Proteins released by direct trypsin digestion of pig mandibular alveolar bone after 2-propanol prewash [1-198 of 396]

Small pieces of alveolar bone from the lower jaw of domestic pigs were incubated for 30 minutes in 2-propanol and then digested with trypsin directly on the intact tissue, without demineralization or reduction of disulfide bonds. The peptides released were identified by LC-MS/MS. Because the mineral was left in place, the method samples mainly the proteins that trypsin can reach from the surface and pores of the bone, not the whole bone proteome.

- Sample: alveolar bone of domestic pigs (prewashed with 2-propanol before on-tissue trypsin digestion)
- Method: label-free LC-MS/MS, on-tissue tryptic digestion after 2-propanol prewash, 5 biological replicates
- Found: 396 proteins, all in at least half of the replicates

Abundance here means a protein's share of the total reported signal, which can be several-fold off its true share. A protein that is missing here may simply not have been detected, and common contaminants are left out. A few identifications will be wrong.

id	protein_name	abundance (%)
XP_020922812.1	collagen alpha-1(I) chain isoform X1	14
NP_001230584.1	collagen alpha-2(I) chain precursor	9.7
XP_020942626.1	hemoglobin subunit alpha-like	7.7
HBB	Hemoglobin subunit beta	7.5
VIM	Vimentin	4.8
XP_020931400.1	collagen alpha-3(VI) chain	3.5
ACTB	Actin, cytoplasmic 1	2.9
NP_001231061.1	serpin H1 precursor	2.3
ALB	Albumin	1.5
ANXA2	Annexin A2	1.4
XP_005654459.1	elongation factor 1-alpha 1 isoform X1	1.2
XP_013849669.2	neuroblast differentiation-associated protein AHNAK	1
GAPDH	Glyceraldehyde-3-phosphate dehydrogenase	0.99
XP_013848274.2	collagen alpha-1(XII) chain isoform X2	0.97
XP_020921924.1	pigment epithelium-derived factor isoform X1	0.94
NP_001230226.1	collagen alpha-1(III) chain precursor	0.88
XP_020944105.1	prelamin-A/C isoform X1	0.86
XP_020947197.1	myosin-9	0.86
XP_020948035.1	alpha-2-macroglobulin isoform X2	0.86
XP_020936397.1	filamin-A isoform X10	0.84
NP_001231560.1	cytoskeleton-associated protein 4	0.82
P62802	Histone H4	0.7
XP_005652426.1	alpha-2-HS-glycoprotein	0.63
NP_001230268.1	lumican precursor	0.63
XP_020954784.1	pyruvate kinase PKM isoform X8	0.61
NP_001231582.1	serotransferrin precursor	0.57
DCN	Decorin	0.55
XP_020926755.1	collagen alpha-1(VI) chain	0.55
NP_001230836.1	heat shock cognate 71 kDa protein	0.53
XP_001929445.4	ATP synthase subunit beta, mitochondrial	0.5
NP_001231042.1	fibrinogen beta chain precursor	0.47
XP_020930925.1	vigilin	0.45
XP_001927830.4	78 kDa glucose-regulated protein isoform X2	0.45
XP_020919318.1	tenascin-N isoform X1	0.45
XP_020946029.1	plectin isoform X7	0.44
ATP5F1A	ATP synthase F(1) complex subunit alpha, mitochondrial	0.43
XP_020955331.1	serpin A3-8	0.43
XP_020933696.1	ribosome-binding protein 1 isoform X2	0.41
XP_020922086.1	protein disulfide-isomerase	0.38
APOA1	Apolipoprotein A-I	0.37
XP_020957143.1	fibrinogen alpha chain isoform X2	0.37
XP_003129266.2	annexin A5	0.35
XP_003135523.1	biglycan isoform X2	0.34
NP_001231453.1	fibrinogen gamma chain precursor	0.33
XP_020943663.1	fructose-bisphosphate aldolase A isoform X4	0.33
SPP1	Osteopontin	0.31
XP_005662305.1	asporin isoform X1	0.29
XP_020921358.1	talin-1 isoform X5	0.29
XP_005672670.3	annexin A6	0.29
TUBB	Tubulin beta chain	0.29
ITIH1	Inter-alpha-trypsin inhibitor heavy chain H1	0.28
XP_003354050.1	elongation factor 2 isoform X1	0.24
XP_003133690.2	fibronectin	0.24
XP_020938158.1	collagen alpha-2(VI) chain	0.22
NP_001231795.1	60S acidic ribosomal protein P2	0.22
NP_001182041.1	protein disulfide-isomerase A3 precursor	0.21
C3	Complement C3	0.21
XP_020926795.1	60S ribosomal protein L7a	0.2
HSP90B1	Endoplasmin	0.19
ITIH2	Inter-alpha-trypsin inhibitor heavy chain H2	0.19
XP_020950938.1	alpha-enolase isoform X1	0.19
XP_020930797.1	heterogeneous nuclear ribonucleoprotein A3 isoform X5	0.19
XP_005659919.2	60S ribosomal protein L4	0.18
XP_020921708.1	clathrin heavy chain 1 isoform X3	0.18
SLC25A6	ADP/ATP translocase 3	0.18
PGK1	Phosphoglycerate kinase 1	0.18
RPN1	Dolichyl-diphosphooligosaccharide--protein glycosyltransferase subunit 1	0.17
NP_001020387.1	histone H1.2-like protein	0.16
NP_001231345.1	profilin-1	0.15
XP_020955494.1	histone H1.5	0.15
XP_020948034.1	pregnancy zone protein	0.14
LDHB	L-lactate dehydrogenase B chain	0.14
RPSA	Small ribosomal subunit protein uS2	0.14
XP_005663495.1	protein S100-A10 isoform X1	0.14
XP_005671109.1	prolyl 4-hydroxylase subunit alpha-1 isoform X1	0.14
RPS3	Small ribosomal subunit protein uS3	0.14
XP_020944416.1	14-3-3 protein zeta/delta isoform X1	0.14
XP_003354522.1	procollagen C-endopeptidase enhancer 1	0.13
XP_020940443.1	transforming growth factor-beta-induced protein ig-h3	0.13
XP_003355931.2	alpha-actinin-4 isoform X3	0.13
XP_013854105.1	reticulocalbin-3	0.13
NP_001026962.1	histone H1.3-like protein	0.13
NP_001230736.1	peptidyl-prolyl cis-trans isomerase FKBP10 precursor	0.13
XP_020957516.1	protein transport protein Sec31A isoform X26	0.12
ANXA1	Annexin A1	0.12
NP_001230248.1	immunoglobulin lambda-like polypeptide 5 precursor	0.12
NP_001231403.1	peroxiredoxin-2	0.12
XP_020945244.1	transgelin-2	0.12
XP_020924121.1	60S ribosomal protein L15 isoform X1	0.12
NP_998993.1	IgG heavy chain precursor	0.12
NP_001229990.1	alpha-actinin-1	0.12
PPIA	Peptidyl-prolyl cis-trans isomerase A	0.12
XP_001928742.1	coatomer subunit alpha isoform X2	0.12
VDAC1	Non-selective voltage-gated ion channel VDAC1	0.12
CFL1	Cofilin-1	0.12
XP_005655354.1	60S ribosomal protein L8	0.11
XP_020925076.1	coatomer subunit gamma-1	0.11
NP_001107756.1	60S ribosomal protein L5	0.11
XP_020957430.1	matrix extracellular phosphoglycoprotein	0.11
XP_003126030.2	NADH-cytochrome b5 reductase 3-like	0.11
XP_001925971.4	plastin-3	0.1
NP_001131091.1	40S ribosomal protein S3a	0.1
XP_020954091.1	histone H2A type 1-C	0.1
XP_020934833.1	caldesmon isoform X10	0.1
RPLP0	Large ribosomal subunit protein uL10	0.1
XP_020919690.1	heterogeneous nuclear ribonucleoprotein K isoform X4	0.1
NP_999539.2	myosin light chain 1/3, skeletal muscle isoform	0.1
APOC3	Apolipoprotein C-III	0.1
VDAC2	Non-selective voltage-gated ion channel VDAC2	0.099
RPL6	Large ribosomal subunit protein eL6	0.099
NP_001241645.1	60 kDa heat shock protein, mitochondrial	0.098
RPS18	Small ribosomal subunit protein uS13	0.097
LDHA	L-lactate dehydrogenase A chain	0.096
NP_001182048.1	protein disulfide-isomerase A6 precursor	0.096
NP_001231758.1	40S ribosomal protein S13	0.096
TPM4	Tropomyosin alpha-4 chain	0.095
XP_005668942.1	chondroadherin	0.095
XP_005661592.2	versican core protein isoform X2	0.094
XP_003357366.1	coatomer subunit delta	0.094
SERPINA1	Alpha-1-antitrypsin	0.094
XP_020954088.1	histone H1.1	0.093
XP_020923522.1	myosin-10	0.092
XP_020921673.1	eukaryotic initiation factor 4A-I isoform X1	0.092
XP_005663912.1	heterogeneous nuclear ribonucleoprotein A1 isoform X2	0.09
XP_003130153.1	fibromodulin	0.089
XP_020937243.1	cytoplasmic dynein 1 heavy chain 1	0.088
XP_020951152.1	basement membrane-specific heparan sulfate proteoglycan core protein isoform X14	0.088
XP_020933514.1	60S ribosomal protein L17 isoform X1	0.087
HMGB1	High mobility group protein B1	0.087
RPS16	Small ribosomal subunit protein uS9	0.087
XP_020934292.1	staphylococcal nuclease domain-containing protein 1	0.087
XP_020952403.1	peroxiredoxin-1	0.085
CLU	Clusterin	0.085
XP_020950359.1	60S ribosomal protein L18	0.085
XP_003126085.1	histone H1.0	0.084
XP_005666120.1	heat shock protein HSP 90-beta isoform X1	0.084
NP_001231880.1	leucine-rich repeat-containing protein 59	0.084
XP_005664771.2	40S ribosomal protein S11 isoform X1	0.083
RPS21	Small ribosomal subunit protein eS21	0.082
XP_001927831.1	dihydropyrimidinase-related protein 2 isoform X3	0.082
GDI2	Rab GDP dissociation inhibitor beta	0.079
RACK1	Small ribosomal subunit protein RACK1	0.079
NP_001230274.1	60S ribosomal protein L13	0.078
SPARC	SPARC	0.077
HSP90AA1	Heat shock protein HSP 90-alpha	0.076
PTBP1	Polypyrimidine tract-binding protein 1	0.076
XP_020930354.1	collagen alpha-2(V) chain isoform X1	0.075
XP_020955819.1	thioredoxin domain-containing protein 5	0.075
XP_001926746.1	transmembrane emp24 domain-containing protein 10	0.075
XP_003121938.1	40S ribosomal protein S6 isoform X1	0.074
MYL6	Myosin light polypeptide 6	0.074
XP_020934422.1	heterogeneous nuclear ribonucleoprotein M isoform X11	0.074
XP_020946119.1	elongation factor 1-delta isoform X2	0.074
XP_020954569.1	ras GTPase-activating-like protein IQGAP1	0.074
XP_005660855.3	elongation factor 1-gamma	0.073
EEF1B	Elongation factor 1-beta	0.073
RPS20	Small ribosomal subunit protein uS10	0.072
NP_001106688.1	60S ribosomal protein L7	0.069
XP_020922347.1	60S ribosomal protein L38	0.069
NP_001254763.1	protein disulfide-isomerase A4 precursor	0.069
NP_001001867.1	galectin-1	0.069
XP_003134934.1	adipocyte enhancer-binding protein 1	0.069
MSN	Moesin	0.068
COPB1	Coatomer subunit beta	0.068
APOE	Apolipoprotein E	0.068
XP_003124114.4	dihydropyrimidinase-related protein 3	0.068
XP_020923211.1	14-3-3 protein epsilon isoform X2	0.068
XP_020945682.1	olfactomedin-like protein 3 isoform X2	0.066
XP_020925190.1	coatomer subunit beta	0.066
RPL22	Large ribosomal subunit protein eL22	0.065
GPI	Glucose-6-phosphate isomerase	0.065
NP_001123430.1	antithrombin-III precursor	0.065
XP_020942455.1	40S ribosomal protein S2	0.065
RPL21	Large ribosomal subunit protein eL21	0.064
XP_020926259.1	microtubule-associated protein 4 isoform X32	0.064
RPL27	Large ribosomal subunit protein eL27	0.063
XP_020924726.1	filamin-B isoform X7	0.062
NP_001191212.1	40S ribosomal protein S4, X isoform	0.062
MYL9	Myosin regulatory light polypeptide 9	0.062
XP_020936016.1	ubiquitin-like modifier-activating enzyme 1	0.062
ATP1A1	Sodium/potassium-transporting ATPase subunit alpha-1	0.061
MDH1	Malate dehydrogenase, cytoplasmic	0.061
RPL35	Large ribosomal subunit protein uL29	0.061
XP_003128108.1	40S ribosomal protein S8	0.059
XP_020939989.1	heterogeneous nuclear ribonucleoprotein H isoform X7	0.059
XP_003123930.2	lamin-B1	0.059
XP_005660499.1	60S ribosomal protein L12	0.058
XP_020923800.1	C-type mannose receptor 2	0.058
ACO2	Aconitate hydratase, mitochondrial	0.058
RPL11	Large ribosomal subunit protein uL5	0.058
VCL	Vinculin	0.057
XP_020941233.1	actin-related protein 2/3 complex subunit 1B isoform X1	0.057
XP_020941477.1	mimecan isoform X1	0.057
XP_020939457.1	interleukin enhancer-binding factor 3 isoform X4	0.057
XP_020942213.1	40S ribosomal protein S15a isoform X2	0.056
XP_020956671.1	WD repeat-containing protein 1	0.056
XP_020924178.1	inter-alpha-trypsin inhibitor heavy chain H4 isoform X11	0.055
XP_005666247.1	protein transport protein Sec23A	0.055

Type I collagen chains lead the list, as expected for bone matrix, and are joined by small leucine-rich proteoglycans (lumican, decorin, biglycan, asporin) and the bone matrix phosphoproteins osteopontin and matrix extracellular phosphoglycoprotein. Hemoglobin, albumin, fibrinogen chains and other plasma proteins rank high because alveolar bone is vascularized and holds blood and marrow. Cellular proteins such as vimentin, actin and GAPDH come from the bone cells and marrow cells in the sample.